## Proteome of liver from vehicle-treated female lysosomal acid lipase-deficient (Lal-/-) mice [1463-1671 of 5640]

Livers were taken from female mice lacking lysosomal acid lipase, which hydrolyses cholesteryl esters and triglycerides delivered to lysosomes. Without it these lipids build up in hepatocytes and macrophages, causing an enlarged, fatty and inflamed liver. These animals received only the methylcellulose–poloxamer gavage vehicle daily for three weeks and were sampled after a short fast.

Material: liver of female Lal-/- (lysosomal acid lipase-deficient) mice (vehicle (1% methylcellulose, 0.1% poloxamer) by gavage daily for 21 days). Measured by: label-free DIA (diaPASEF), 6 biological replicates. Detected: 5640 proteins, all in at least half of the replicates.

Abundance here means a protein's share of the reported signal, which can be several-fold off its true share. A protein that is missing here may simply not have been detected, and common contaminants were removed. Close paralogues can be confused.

RuvB-like 2 (Ruvbl2) | 0.012%
Plasma membrane calcium-transporting ATPase 1 (Atp2b1) | 0.012%
Conserved oligomeric Golgi complex subunit 3 (Cog3) | 0.012%
DnaJ homolog subfamily A member 2 (Dnaja2) | 0.012%
AP-3 complex subunit delta-1 (Ap3d1) | 0.012%
ADP-sugar pyrophosphatase (Nudt5) | 0.012%
Cell division cycle and apoptosis regulator protein 1 (Ccar1) | 0.012%
Cysteine--tRNA ligase, cytoplasmic (Cars1) | 0.012%
Complement C1q subcomponent subunit B (C1qb) | 0.012%
Phospholipid-transporting ATPase 11C (Atp11c) | 0.012%
2-Hydroxyacid oxidase 1 (Hao1) | 0.012%
High mobility group nucleosome-binding domain-containing protein 5 (Hmgn5) | 0.012%
Importin-5 (Ipo5) | 0.012%
Interferon-induced transmembrane protein 2 (Ifitm2) | 0.012%
NSFL1 cofactor p47 (Nsfl1c) | 0.012%
Pyridoxine-5'-phosphate oxidase (Pnpo) | 0.012%
Synaptogyrin-1 (Syngr1) | 0.012%
Sulfite oxidase, mitochondrial (Suox) | 0.011%
Ig kappa chain V-II region 26-10 (P01631) | 0.011%
Far upstream element-binding protein 2 (Khsrp) | 0.011%
2-hydroxyacyl-CoA lyase 2 (Ilvbl) | 0.011%
Glycerate kinase (Glyctk) | 0.011%
Nucleoprotein TPR (Tpr) | 0.011%
U6 snRNA-associated Sm-like protein LSm2 (Lsm2) | 0.011%
Apoptosis-associated speck-like protein containing a CARD (Pycard) | 0.011%
Prenylcysteine oxidase 1 (Pcyox1) | 0.011%
Transmembrane emp24 domain-containing protein 9 (Tmed9) | 0.011%
Ras-related protein R-Ras (Rras) | 0.011%
Transformer-2 protein homolog beta (Tra2b) | 0.011%
Vitronectin (Vtn) | 0.011%
SAP domain-containing ribonucleoprotein (Sarnp) | 0.011%
Metalloreductase STEAP3 (Steap3) | 0.011%
General vesicular transport factor p115 (Uso1) | 0.011%
Ataxin-10 (Atxn10) | 0.011%
Peroxisomal coenzyme A diphosphatase NUDT7 (Nudt7) | 0.011%
Lysophosphatidic acid phosphatase type 6 (Acp6) | 0.011%
Phosphatidylinositol 4-kinase type 2-alpha (Pi4k2a) | 0.011%
Gasdermin-D (Gsdmd) | 0.011%
Exportin-2 (Cse1l) | 0.011%
Mitochondrial fission 1 protein (Fis1) | 0.011%
Non-POU domain-containing octamer-binding protein (Nono) | 0.011%
Collagen alpha-1(XVIII) chain (Col18a1) | 0.011%
Caprin-1 (Caprin1) | 0.011%
Eukaryotic initiation factor 4A-III (Eif4a3) | 0.011%
UDP-glucuronosyltransferase 1A7 (Ugt1a7) | 0.011%
Protein mono-ADP-ribosyltransferase PARP3 (Parp3) | 0.011%
Glutathione S-transferase Mu 5 (Gstm5) | 0.011%
Interferon-activable protein 204 (Ifi204) | 0.011%
Mitochondrial adenyl nucleotide antiporter SLC25A24 (Slc25a24) | 0.011%
Sequestosome-1 (Sqstm1) | 0.011%
NAD kinase 2, mitochondrial (Nadk2) | 0.011%
Acyl-coenzyme A amino acid N-acyltransferase 1 (Acnat1) | 0.011%
Glutaredoxin-1 (Glrx) | 0.011%
Pleckstrin (Plek) | 0.011%
116 kDa U5 small nuclear ribonucleoprotein component (Eftud2) | 0.011%
Proliferating cell nuclear antigen (Pcna) | 0.011%
Mevalonate kinase (Mvk) | 0.011%
Acetoacetyl-CoA synthetase (Aacs) | 0.011%
Inter alpha-trypsin inhibitor, heavy chain 4 (Itih4) | 0.011%
Dynein light chain roadblock-type 1 (Dynlrb1) | 0.011%
Acyl-coenzyme A thioesterase 2, mitochondrial (Acot2) | 0.011%
Ubiquitin thioesterase OTUB1 (Otub1) | 0.011%
Ubiquitin recognition factor in ER-associated degradation protein 1 (Ufd1) | 0.011%
Methylglutaconyl-CoA hydratase, mitochondrial (Auh) | 0.011%
Adenylate kinase isoenzyme 1 (Ak1) | 0.011%
SEC23-interacting protein (Sec23ip) | 0.011%
Ectonucleoside triphosphate diphosphohydrolase 1 (Entpd1) | 0.011%
Peroxisomal trans-2-enoyl-CoA reductase (Pecr) | 0.011%
RNA-binding protein 3 (Rbm3) | 0.011%
Tensin-3 (Tns3) | 0.011%
Dolichyl-phosphate beta-glucosyltransferase (Alg5) | 0.011%
Scavenger receptor class B member 1 (Scarb1) | 0.011%
Dipeptidyl peptidase 4 (Dpp4) | 0.011%
Cyclin-dependent kinase 6 (Cdk6) | 0.011%
FACT complex subunit SSRP1 (Ssrp1) | 0.011%
Branched-chain-amino-acid aminotransferase, mitochondrial (Bcat2) | 0.011%
Transmembrane 9 superfamily member 3 (Tm9sf3) | 0.011%
Vesicle-associated membrane protein 8 (Vamp8) | 0.011%
Guanine nucleotide-binding protein G(i) subunit alpha-3 (Gnai3) | 0.011%
Bifunctional phosphoribosylaminoimidazole carboxylase/phosphoribosylaminoimidazole succinocarboxamide synthetase (Paics) | 0.011%
Nuclear pore complex protein Nup93 (Nup93) | 0.011%
Junction plakoglobin (Jup) | 0.011%
Transmembrane protein 106B (Tmem106b) | 0.011%
ATP-dependent clpX-like chaperone, mitochondrial (Clpx) | 0.011%
Ubiquitin carboxyl-terminal hydrolase 9X (Usp9x) | 0.011%
Hydroxysteroid dehydrogenase-like protein 2 (Hsdl2) | 0.011%
D-glutamate cyclase, mitochondrial (Dglucy) | 0.011%
Peptidyl-prolyl cis-trans isomerase FKBP3 (Fkbp3) | 0.011%
Isochorismatase domain-containing protein 1 (Isoc1) | 0.011%
Atypical kinase COQ8A, mitochondrial (Coq8a) | 0.011%
Inter-alpha-trypsin inhibitor heavy chain H1 (Itih1) | 0.011%
Insulin-like growth factor-binding protein 7 (Igfbp7) | 0.011%
Phosphomevalonate kinase (Pmvk) | 0.011%
Interferon-induced very large GTPase 1 (Gvin1) | 0.011%
Poly [ADP-ribose] polymerase 1 (Parp1) | 0.011%
Glycolipid transfer protein (Gltp) | 0.011%
Mannosyl-oligosaccharide glucosidase (Mogs) | 0.011%
Glycine--tRNA ligase (Gars1) | 0.011%
Cold shock domain-containing protein E1 (Csde1) | 0.011%
Reticulon-3 (Rtn3) | 0.011%
Interferon-induced transmembrane protein 3 (Ifitm3) | 0.011%
2-oxoadipate dehydrogenase complex component E1 (Dhtkd1) | 0.011%
Transportin-1 (Tnpo1) | 0.011%
Protein kinase C and casein kinase substrate in neurons protein 2 (Pacsin2) | 0.011%
Splicing factor 3B subunit 3 (Sf3b3) | 0.011%
Ragulator complex protein LAMTOR2 (Lamtor2) | 0.011%
Coiled-coil domain-containing protein 22 (Ccdc22) | 0.011%
Unconventional myosin-Ie (Myo1e) | 0.011%
PRA1 family protein 3 (Arl6ip5) | 0.011%
26S proteasome regulatory subunit 10B (Psmc6) | 0.011%
Metastasis-associated protein MTA2 (Mta2) | 0.011%
Plasma protease C1 inhibitor (Serping1) | 0.011%
Intersectin-1 (Itsn1) | 0.011%
Methionine adenosyltransferase 2 subunit beta (Mat2b) | 0.01%
Arylsulfatase B (Arsb) | 0.01%
Copine-1 (Cpne1) | 0.01%
Calcium load-activated calcium channel (Tmco1) | 0.01%
Intermembrane lipid transfer protein VPS13C (Vps13c) | 0.01%
3-oxoacyl-[acyl-carrier-protein] synthase, mitochondrial (Oxsm) | 0.01%
Calponin-3 (Cnn3) | 0.01%
Caspase-1 (Casp1) | 0.01%
Neutrophil cytosol factor 1 (Ncf1) | 0.01%
Golgin subfamily A member 5 (Golga5) | 0.01%
Protein CDV3 (Cdv3) | 0.01%
Unconventional myosin-Ib (Myo1b) | 0.01%
Ubiquitin-fold modifier-conjugating enzyme 1 (Ufc1) | 0.01%
CD180 antigen (Cd180) | 0.01%
Solute carrier organic anion transporter family member 1B2 (Slco1b2) | 0.01%
Arylamine N-acetyltransferase 2 (Nat2) | 0.01%
Acyl-coenzyme A synthetase ACSM5, mitochondrial (Acsm5) | 0.01%
Delta(14)-sterol reductase LBR (Lbr) | 0.01%
Hsp90 co-chaperone Cdc37 (Cdc37) | 0.01%
Eukaryotic translation initiation factor 2A (Eif2a) | 0.01%
ATP-binding cassette sub-family F member 1 (Abcf1) | 0.01%
Immunoglobulin heavy constant mu (Ighm) | 0.01%
Vasodilator-stimulated phosphoprotein (Vasp) | 0.01%
Integrin alpha-1 (Itga1) | 0.01%
Apoptosis inhibitor 5 (Api5) | 0.01%
Eukaryotic translation initiation factor 5 (Eif5) | 0.01%
CD2-associated protein (Cd2ap) | 0.01%
SUMO-conjugating enzyme UBC9 (Ube2i) | 0.01%
Rho GDP-dissociation inhibitor 2 (Arhgdib) | 0.01%
Neutrophil gelatinase-associated lipocalin (Lcn2) | 0.01%
ATPase family gene 2 protein homolog A (Afg2a) | 0.01%
Nucleolar protein 56 (Nop56) | 0.01%
Retinol dehydrogenase 16 (Rdh16) | 0.01%
Protein arginine N-methyltransferase 1 (Prmt1) | 0.01%
AP-1 complex subunit mu-1 (Ap1m1) | 0.01%
Bridging integrator 2 (Bin2) | 0.01%
Aminomethyltransferase, mitochondrial (Amt) | 0.01%
Replication protein A 70 kDa DNA-binding subunit (Rpa1) | 0.01%
Low-density lipoprotein receptor-related protein 5 (Lrp5) | 0.01%
Clustered mitochondria protein homolog (Cluh) | 0.01%
Perilipin-3 (Plin3) | 0.01%
Procathepsin L (Ctsl) | 0.01%
PDZ and LIM domain protein 7 (Pdlim7) | 0.01%
Hexokinase-1 (Hk1) | 0.01%
Pyridoxal-dependent decarboxylase domain-containing protein 1 (Pdxdc1) | 0.01%
Lysophospholipid acyltransferase 5 (Lpcat3) | 0.01%
Nucleoside diphosphate kinase 3 (Nme3) | 0.01%
Kynurenine 3-monooxygenase (Kmo) | 0.01%
Ubiquitin carboxyl-terminal hydrolase isozyme L3 (Uchl3) | 0.01%
Lamin-B2 (Lmnb2) | 0.01%
AP-3 complex subunit mu-1 (Ap3m1) | 0.01%
Huntingtin-interacting protein 1 (Hip1) | 0.01%
S-adenosylhomocysteine hydrolase-like protein 1 (Ahcyl1) | 0.01%
RNA-binding protein 39 (Rbm39) | 0.01%
Gephyrin (Gphn) | 0.01%
Acyl-coenzyme A synthetase ACSM3, mitochondrial (Acsm3) | 0.01%
Endothelial differentiation-related factor 1 (Edf1) | 0.01%
F-box only protein 6 (Fbxo6) | 0.01%
NPC intracellular cholesterol transporter 1 (Npc1) | 0.01%
Complement component C8 alpha chain (C8a) | 0.01%
Serine/threonine-protein phosphatase 6 catalytic subunit (Ppp6c) | 0.01%
Progranulin (Grn) | 0.01%
Peptidyl-prolyl cis-trans isomerase D (Ppid) | 0.01%
Protein FAM107B (Fam107b) | 0.01%
Protein kinase C delta type (Prkcd) | 0.01%
Beta-mannosidase (Manba) | 0.01%
Xaa-Pro aminopeptidase 1 (Xpnpep1) | 0.01%
Protein Niban 1 (Niban1) | 0.01%
Glycosylated lysosomal membrane protein (Glmp) | 0.01%
Sushi domain-containing protein 2 (Susd2) | 0.01%
Dimethylaniline monooxygenase [N-oxide-forming] 2 (Fmo2) | 0.0099%
Eukaryotic initiation factor 4A-II (Eif4a2) | 0.0099%
Aminoacylase-1 (Acy1) | 0.0099%
LIM domain and actin-binding protein 1 (Lima1) | 0.0099%
EH domain-containing protein 3 (Ehd3) | 0.0099%
Mitochondrial inner membrane m-AAA protease component AFG3L2 (Afg3l2) | 0.0099%
Golgi phosphoprotein 3 (Golph3) | 0.0098%
5-oxoprolinase (Oplah) | 0.0098%
NADH dehydrogenase [ubiquinone] iron-sulfur protein 6, mitochondrial (Ndufs6) | 0.0098%
DnaJ homolog subfamily B member 11 (Dnajb11) | 0.0098%
Receptor-type tyrosine-protein phosphatase C (Ptprc) | 0.0098%
Mesencephalic astrocyte-derived neurotrophic factor (Manf) | 0.0098%
Beta-arrestin-1 (Arrb1) | 0.0098%
Peptidyl-prolyl cis-trans isomerase F, mitochondrial (Ppif) | 0.0098%
Proteasome activator complex subunit 3 (Psme3) | 0.0098%
Protein PALS2 (Pals2) | 0.0098%
Signal transducer and activator of transcription 3 (Stat3) | 0.0098%
Glutaminase kidney isoform, mitochondrial (Gls) | 0.0098%
Splicing factor 3A subunit 3 (Sf3a3) | 0.0098%
26S proteasome non-ATPase regulatory subunit 4 (Psmd4) | 0.0098%
Protein mago nashi homolog (Magoh/Magohb) | 0.0098%
Glycine cleavage system H protein, mitochondrial (Gcsh) | 0.0098%
Sulfotransferase 1E1 (Sult1e1) | 0.0098%
Acyl-CoA desaturase 1 (Scd1) | 0.0097%
AH receptor-interacting protein (Aip) | 0.0097%
Integrin alpha-X (Itgax) | 0.0097%